Oral contraceptives versus saline: hippocampal metabolites in female Sprague-Dawley rats (negative-mode LC-MS)

Adult female Sprague-Dawley rats with regular estrous cycles received oral contraceptives or saline for one month, and their hippocampi were profiled by reversed-phase LC-MS in negative ion mode. Combined oral contraceptives provide a synthetic estrogen and a progestin that suppress the natural cycle. The study examines how contraceptive hormones, alone and combined with nicotine, reshape brain metabolism.

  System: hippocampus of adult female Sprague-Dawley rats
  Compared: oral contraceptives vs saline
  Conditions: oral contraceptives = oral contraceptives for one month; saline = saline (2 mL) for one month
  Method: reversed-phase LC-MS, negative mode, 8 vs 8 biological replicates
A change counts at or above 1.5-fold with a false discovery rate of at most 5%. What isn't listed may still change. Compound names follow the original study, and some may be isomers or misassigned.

Of 55 compounds compared, 4 were higher and 4 lower in “oral contraceptives” than in “saline”.

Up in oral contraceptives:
  Glycerol 2-phosphate | 2.8×, 8/8 agree
  Citrulline | 1.8×, 8/8 agree
  N-Acetylalanine | 1.7×, 7/8 agree
  Arginine | 1.6×, 8/8 agree

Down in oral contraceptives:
  Hypotaurine | 2.4×, 7/8 agree
  Cytidine | 2.3×, 6/8 agree
  Adenine | 1.6×, 8/8 agree
  Taurine | 1.6×, 7/8 agree

Citrulline and arginine both rise; they are linked through the urea cycle enzymes and nitric oxide synthase. Hypotaurine and taurine are lower, while glycerol 2-phosphate is higher.